Title: CG8306 – Putative fatty acyl-CoA reductase CG8306, Drosophila melanogaster

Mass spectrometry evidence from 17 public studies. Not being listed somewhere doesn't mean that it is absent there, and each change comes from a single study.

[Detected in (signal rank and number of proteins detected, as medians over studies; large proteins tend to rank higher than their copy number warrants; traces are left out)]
* head — no. 650 of 4600 (4 studies, 630 to 1000)
* prepupa — no. 830 of 6900 (1 study)
* larva — no. 890 of 5100 (2 studies, 570 to 1200)
* testis — no. 1200 of 5700 (1 study)
* trachea — no. 450 of 700 (1 study)
* midgut — no. 900 of 2400 (1 study)
* S2R+ cells — no. 1300 of 4200 (1 study)
* male accessory gland — no. 770 of 1500 (1 study)
* whole body — no. 1100 of 3100 (3 studies, 730 to 1400)
* flight muscle — no. 980 of 2200 (1 study)
* female reproductive tract — no. 1100 of 1700 (1 study)

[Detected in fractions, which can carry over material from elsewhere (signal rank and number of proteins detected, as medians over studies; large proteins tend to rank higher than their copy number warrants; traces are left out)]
* S2 cells, lipid droplets — no. 280 of 4100 (1 study)
* Kc167 cells, nucleus — no. 670 of 3600 (1 study)
* L2-4 cells, membranes — no. 710 of 3900 (1 study)
* L2-4 cells, soluble nuclear extract — no. 1100 of 3800 (1 study)

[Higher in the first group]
* POLγ exonuclease-deficient mtDNA mutator vs tamas wild-type control — fat body of third instar Drosophila melanogaster larvae — 2.4× (n=4)